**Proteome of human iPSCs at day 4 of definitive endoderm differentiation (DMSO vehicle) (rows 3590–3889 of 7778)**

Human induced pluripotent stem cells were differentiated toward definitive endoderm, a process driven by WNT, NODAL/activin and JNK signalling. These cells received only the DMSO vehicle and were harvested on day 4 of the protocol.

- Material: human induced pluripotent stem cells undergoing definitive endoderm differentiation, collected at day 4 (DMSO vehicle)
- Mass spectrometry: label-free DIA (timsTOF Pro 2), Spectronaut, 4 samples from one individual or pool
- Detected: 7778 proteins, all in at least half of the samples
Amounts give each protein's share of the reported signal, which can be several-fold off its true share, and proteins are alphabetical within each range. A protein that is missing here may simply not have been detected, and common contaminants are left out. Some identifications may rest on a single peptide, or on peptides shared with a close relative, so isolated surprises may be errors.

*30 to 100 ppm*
- AAK1, AP2-associated protein kinase 1
- ABL1, Tyrosine-protein kinase ABL1
- ACOT1, Acyl-coenzyme A thioesterase 1
- ADK, Adenosine kinase
- AGAP3, Arf-GAP with GTPase, ANK repeat and PH domain-containing protein 3
- AIF1L, Allograft inflammatory factor 1-like
- AKAP8, A-kinase anchor protein 8
- ALKBH5, RNA demethylase ALKBH5
- AP1S1, AP-1 complex subunit sigma-1A
- ARHGEF16, Rho guanine nucleotide exchange factor 16
- ARMC10, Armadillo repeat-containing protein 10
- ARPIN, Arpin
- ARPP19, cAMP-regulated phosphoprotein 19
- ASAH1, Acid ceramidase
- ATM, Serine-protein kinase ATM
- ATP2B4, Plasma membrane calcium-transporting ATPase 4
- ATP5IF1, ATPase inhibitor, mitochondrial
- ATRX, Transcriptional regulator ATRX
- ATXN3, Ataxin-3
- AURKAIP1, Small ribosomal subunit protein mS38
- BAZ1B, Tyrosine-protein kinase BAZ1B
- BCL2L1, Bcl-2-like protein 1
- BCL2L13, Bcl-2-like protein 13
- C11orf98, Uncharacterized protein C11orf98
- C1orf198, Uncharacterized protein C1orf198
- CAMKMT, Calmodulin-lysine N-methyltransferase
- CASP6, Caspase-6
- CCDC174, Coiled-coil domain-containing protein 174
- CCDC43, Coiled-coil domain-containing protein 43
- CCDC6, Coiled-coil domain-containing protein 6
- CDC20, Cell division cycle protein 20 homolog
- CEP290, Centrosomal protein of 290 kDa
- CERS1, Ceramide synthase 1
- CERS2, Ceramide synthase 2
- CFAP298, Cilia- and flagella-associated protein 298
- CFL2, Cofilin-2
- CGNL1, Cingulin-like protein 1
- CHML, Rab proteins geranylgeranyltransferase component A 2
- CHMP2A, Charged multivesicular body protein 2a
- CHRAC1, Chromatin accessibility complex protein 1
- CHTF18, Chromosome transmission fidelity protein 18 homolog
- CKS2, Cyclin-dependent kinases regulatory subunit 2
- CLP1, Polyribonucleotide 5'-hydroxyl-kinase Clp1
- COL5A2, Collagen alpha-2(V) chain
- COMTD1, Catechol O-methyltransferase domain-containing protein 1
- CORO7, Coronin-7
- CPOX, Oxygen-dependent coproporphyrinogen-III oxidase, mitochondrial
- CPSF4, Cleavage and polyadenylation specificity factor subunit 4
- CPVL, Probable serine carboxypeptidase CPVL
- CRTC2, CREB-regulated transcription coactivator 2
- CST3, Cystatin-C
- CTIF, CBP80/20-dependent translation initiation factor
- CTR9, RNA polymerase-associated protein CTR9 homolog
- CTSL, Procathepsin L
- CTSV, Cathepsin L2
- CUL4A, Cullin-4A
- CUL4B, Cullin-4B
- DAB1, Disabled homolog 1
- DCHS1, Protocadherin-16
- DCPS, m7GpppX diphosphatase
- DCUN1D5, DCN1-like protein 5
- DEGS1, Sphingolipid delta(4)-desaturase DES1
- DIRAS1, GTP-binding protein Di-Ras1
- DLK1, Protein delta homolog 1
- DMAC2, Distal membrane-arm assembly complex protein 2
- DMD, Dystrophin
- DNAJC10, DnaJ homolog subfamily C member 10
- DNAJC6, Auxilin
- DPH1, 2-(3-amino-3-carboxypropyl)histidine synthase subunit 1
- DPH2, 2-(3-amino-3-carboxypropyl)histidine synthase subunit 2
- DRG2, Developmentally-regulated GTP-binding protein 2
- DSCC1, Sister chromatid cohesion protein DCC1
- DYNLT2B, Dynein light chain Tctex-type protein 2B
- EHHADH, Peroxisomal bifunctional enzyme
- EIPR1, EARP and GARP complex-interacting protein 1
- EMSY, BRCA2-interacting transcriptional repressor EMSY
- EOMES, Eomesodermin homolog
- ERBB2, Receptor tyrosine-protein kinase erbB-2
- ERVH48-1, Suppressyn
- FAM120B, Constitutive coactivator of peroxisome proliferator-activated receptor gamma
- FBXL12, F-box/LRR-repeat protein 12
- FGF8, Fibroblast growth factor 8
- FGFR1, Fibroblast growth factor receptor 1
- FGFR4, Fibroblast growth factor receptor 4
- FKBP11, Peptidyl-prolyl cis-trans isomerase FKBP11
- GFM2, Ribosome-releasing factor 2, mitochondrial
- GLMP, Glycosylated lysosomal membrane protein
- GMDS, GDP-mannose 4,6 dehydratase
- GNB4, Guanine nucleotide-binding protein subunit beta-4
- GON4L, GON-4-like protein
- GSR, Glutathione reductase, mitochondrial
- GSTT1, Glutathione S-transferase theta-1
- GUK1, Guanylate kinase
- HDDC2, 5'-deoxynucleotidase HDDC2
- HEBP1, Heme-binding protein 1
- HERC2, E3 ubiquitin-protein ligase HERC2
- HMCES, Abasic site processing protein HMCES
- HMGCR, 3-hydroxy-3-methylglutaryl-coenzyme A reductase
- HMOX1, Heme oxygenase 1
- HSD17B7, 3-keto-steroid reductase/17-beta-hydroxysteroid dehydrogenase 7
- HSF1, Heat shock factor protein 1
- IL1RAP, Interleukin-1 receptor accessory protein
- IMPDH1, Inosine-5'-monophosphate dehydrogenase 1
- INCENP, Inner centromere protein
- INSR, Insulin receptor
- INTS7, Integrator complex subunit 7
- IP6K1, Inositol hexakisphosphate kinase 1
- IPO13, Importin-13
- IQSEC2, IQ motif and SEC7 domain-containing protein 2
- ISCA2, Iron-sulfur cluster assembly 2 homolog, mitochondrial
- ITPR3, Inositol 1,4,5-trisphosphate-gated calcium channel ITPR3
- KANK2, KN motif and ankyrin repeat domain-containing protein 2
- KCTD5, BTB/POZ domain-containing protein KCTD5
- KDM6A, Lysine-specific demethylase 6A
- KIF4A, Chromosome-associated kinesin KIF4A
- KIFC3, Kinesin-like protein KIFC3
- KLHL12, Kelch-like protein 12
- KMT2A, Histone-lysine N-methyltransferase 2A
- L3HYPDH, Trans-3-hydroxy-L-proline dehydratase
- LARP7, La-related protein 7
- LGMN, Legumain
- LIMA1, LIM domain and actin-binding protein 1
- LPCAT1, Lysophosphatidylcholine acyltransferase 1
- LRRC41, Leucine-rich repeat-containing protein 41
- LRRFIP2, Leucine-rich repeat flightless-interacting protein 2
- LSM1, U6 snRNA-associated Sm-like protein LSm1
- LSM7, U6 snRNA-associated Sm-like protein LSm7
- LTN1, E3 ubiquitin-protein ligase listerin
- MARK3, MAP/microtubule affinity-regulating kinase 3
- MAU2, MAU2 chromatid cohesion factor homolog
- MAVS, Mitochondrial antiviral-signaling protein
- MBOAT7, Membrane-bound acylglycerophosphatidylinositol O-acyltransferase MBOAT7
- MCAT, Malonyl-CoA-acyl carrier protein transacylase, mitochondrial
- MCM8, DNA helicase MCM8
- MED14, Mediator of RNA polymerase II transcription subunit 14
- MED16, Mediator of RNA polymerase II transcription subunit 16
- MED17, Mediator of RNA polymerase II transcription subunit 17
- MED24, Mediator of RNA polymerase II transcription subunit 24
- MED30, Mediator of RNA polymerase II transcription subunit 30
- METTL21A, Protein N-lysine methyltransferase METTL21A
- MFGE8, Lactadherin
- MID1, E3 ubiquitin-protein ligase Midline-1
- MIS18BP1, Mis18-binding protein 1
- MPHOSPH6, M-phase phosphoprotein 6
- MRPL12, Large ribosomal subunit protein bL12m
- MRPL48, Large ribosomal subunit protein mL48
- MRPS28, Small ribosomal subunit protein bS1m
- MRPS33, Small ribosomal subunit protein mS33
- MSH3, DNA mismatch repair protein Msh3
- MXRA5, Matrix-remodeling-associated protein 5
- MYO1D, Unconventional myosin-Id
- MYO9B, Unconventional myosin-IXb
- MYSM1, Deubiquitinase MYSM1
- MZT2B/MZT2A, Mitotic-spindle organizing protein 2B
- NAA40, N-alpha-acetyltransferase 40
- NDUFA5, NADH dehydrogenase [ubiquinone] 1 alpha subcomplex subunit 5
- NDUFB5, NADH dehydrogenase [ubiquinone] 1 beta subcomplex subunit 5, mitochondrial
- NEPRO, Nucleolus and neural progenitor protein
- NEU1, Sialidase-1
- NIPSNAP2, Protein NipSnap homolog 2
- NIPSNAP3A, Protein NipSnap homolog 3A
- NOL10, Nucleolar protein 10
- NRBF2, Nuclear receptor-binding factor 2
- NT5DC3, 5'-nucleotidase domain-containing protein 3
- NUDT11, Diphosphoinositol polyphosphate phosphohydrolase 3-beta
- NVL, Nuclear valosin-containing protein-like
- ORC4, Origin recognition complex subunit 4
- OSBP, Oxysterol-binding protein 1
- OXR1, Oxidation resistance protein 1
- PALD1, Paladin
- PATZ1, POZ-, AT hook-, and zinc finger-containing protein 1
- PAXIP1, PAX-interacting protein 1
- PCTP, Phosphatidylcholine transfer protein
- PHF3, PHD finger protein 3
- PHIP, PH-interacting protein
- PITRM1, Presequence protease, mitochondrial
- PJA1, E3 ubiquitin-protein ligase Praja-1
- PKMYT1, Membrane-associated tyrosine- and threonine-specific cdc2-inhibitory kinase
- PLCH1, 1-phosphatidylinositol 4,5-bisphosphate phosphodiesterase eta-1
- PLK1, Serine/threonine-protein kinase PLK1
- PMF1, Polyamine-modulated factor 1
- PMM1, Phosphomannomutase 1
- POLR1G, DNA-directed RNA polymerase I subunit RPA34
- POLR2I, DNA-directed RNA polymerase II subunit RPB9
- PPP1R10, Serine/threonine-protein phosphatase 1 regulatory subunit 10
- PPP1R2, Protein phosphatase inhibitor 2
- PPP1R21, Protein phosphatase 1 regulatory subunit 21
- PPP1R8, Nuclear inhibitor of protein phosphatase 1
- PPP2CB, Serine/threonine-protein phosphatase 2A catalytic subunit beta isoform
- PRAG1, Inactive tyrosine-protein kinase PRAG1
- PRP4K, Serine/threonine-protein kinase PRP4 homolog
- PTPN14, Tyrosine-protein phosphatase non-receptor type 14
- PTPRS, Receptor-type tyrosine-protein phosphatase S
- PTTG1IP, Pituitary tumor-transforming gene 1 protein-interacting protein
- PXYLP1, 2-phosphoxylose phosphatase 1
- Q6ZSR9, Uncharacterized protein FLJ45252
- QSOX2, Sulfhydryl oxidase 2
- QTRT2, Queuine tRNA-ribosyltransferase accessory subunit 2
- RACGAP1, Rac GTPase-activating protein 1
- RBM15, RNA-binding protein 15
- RBM5, RNA-binding protein 5
- RBM6, RNA-binding protein 6
- RBMXL1, RNA binding motif protein, X-linked-like-1
- REEP6, Receptor expression-enhancing protein 6
- RERE, Arginine-glutamic acid dipeptide repeats protein
- RHOBTB3, Rho-related BTB domain-containing protein 3
- RHPN2, Rhophilin-2
- RIDA, 2-iminobutanoate/2-iminopropanoate deaminase
- RNF213, E3 ubiquitin-protein ligase RNF213
- RNF40, E3 ubiquitin-protein ligase BRE1B
- RP2, Protein XRP2
- RPS6KA1, Ribosomal protein S6 kinase alpha-1
- RUSF1, RUS family member 1
- S100A10, Protein S100-A10
- SAMD1, Sterile alpha motif domain-containing protein 1
- SBNO1, Protein strawberry notch homolog 1
- SCAMP2, Secretory carrier-associated membrane protein 2
- SDK2, Protein sidekick-2
- SEC62, Translocation protein SEC62
- SELENOT, Thioredoxin reductase-like selenoprotein T
- SHANK2, SH3 and multiple ankyrin repeat domains protein 2
- SHKBP1, SH3KBP1-binding protein 1
- SHOC2, Leucine-rich repeat protein SHOC-2
- SKIDA1, SKI/DACH domain-containing protein 1
- SLAIN2, SLAIN motif-containing protein 2
- SLC25A10, Mitochondrial dicarboxylate carrier
- SLC25A19, Mitochondrial thiamine pyrophosphate carrier
- SLC27A4, Long-chain fatty acid transport protein 4
- SLC30A1, Proton-coupled zinc antiporter SLC30A1
- SLC39A14, Metal cation symporter ZIP14
- SLC44A1, Choline transporter-like protein 1
- SMYD3, Histone-lysine N-methyltransferase SMYD3
- SORT1, Sortilin
- SPC25, Kinetochore protein Spc25
- SPG21, Maspardin
- SPRYD4, SPRY domain-containing protein 4
- SQSTM1, Sequestosome-1
- SRA1, Steroid receptor RNA activator 1
- SRSF2, Serine/arginine-rich splicing factor 2
- STAMBP, STAM-binding protein
- STXBP3, Syntaxin-binding protein 3
- SUFU, Suppressor of fused homolog
- SURF1, Surfeit locus protein 1
- SYNGR1, Synaptogyrin-1
- TACC3, Transforming acidic coiled-coil-containing protein 3
- TAOK3, Serine/threonine-protein kinase TAO3
- TBPL1, TATA box-binding protein-like 1
- TCP11L1, T-complex protein 11-like protein 1
- TDP1, Tyrosyl-DNA phosphodiesterase 1
- TDRD3, Tudor domain-containing protein 3
- TFIP11, Tuftelin-interacting protein 11
- THADA, tRNA (32-2'-O)-methyltransferase regulator THADA
- THG1L, Probable tRNA(His) guanylyltransferase
- THOC5, THO complex subunit 5
- THUMPD3, tRNA (guanine(6)-N(2))-methyltransferase THUMP3
- TM9SF1, Transmembrane 9 superfamily member 1
- TMBIM6, Bax inhibitor 1
- TMEM11, Transmembrane protein 11, mitochondrial
- TMEM63A, Mechanosensitive cation channel TMEM63A
- TMEM68, DGAT1/2-independent enzyme synthesizing storage lipids
- TMX4, Thioredoxin-related transmembrane protein 4
- TOLLIP, Toll-interacting protein
- TOR1A, Torsin-1A
- TP53RK, EKC/KEOPS complex subunit TP53RK
- TRAPPC2L, Trafficking protein particle complex subunit 2-like protein
- TRAPPC8, Trafficking protein particle complex subunit 8
- TRIM65, E3 ubiquitin-protein ligase TRIM65
- TRIP10, Cdc42-interacting protein 4
- TRUB1, Pseudouridylate synthase TRUB1
- TSKU, Tsukushi
- TSPAN9, Tetraspanin-9
- TTC27, Tetratricopeptide repeat protein 27
- TUBB8, Tubulin beta-8 chain
- TUBGCP4, Gamma-tubulin complex component 4
- UBAP1, Ubiquitin-associated protein 1
- UBFD1, Ubiquitin domain-containing protein UBFD1
- UBL7, Ubiquitin-like protein 7
- UBN2, Ubinuclein-2
- UFSP2, Ufm1-specific protease 2
- UNK, RING finger protein unkempt homolog
- UQCRFS1, Cytochrome b-c1 complex subunit Rieske, mitochondrial
- USP4, Ubiquitin carboxyl-terminal hydrolase 4
- USP42, Ubiquitin carboxyl-terminal hydrolase 42
- VAMP8, Vesicle-associated membrane protein 8
- VANGL2, Vang-like protein 2
- VMA12, Vacuolar ATPase assembly protein VMA12
- VMP1, Vacuole membrane protein 1
- VPS50, Syndetin
- WDR55, WD repeat-containing protein 55
- WIPI2, WD repeat domain phosphoinositide-interacting protein 2
- XPNPEP3, Xaa-Pro aminopeptidase 3
- YARS2, Tyrosine--tRNA ligase, mitochondrial
- ZHX2, Zinc fingers and homeoboxes protein 2
- ZMPSTE24, CAAX prenyl protease 1 homolog
- ZMYM2, Zinc finger MYM-type protein 2
- ZMYM4, Zinc finger MYM-type protein 4
- ZNF346, Zinc finger protein 346
- ZNF608, Zinc finger protein 608
- ZNF813, Zinc finger protein 813
- ZNRF2, E3 ubiquitin-protein ligase ZNRF2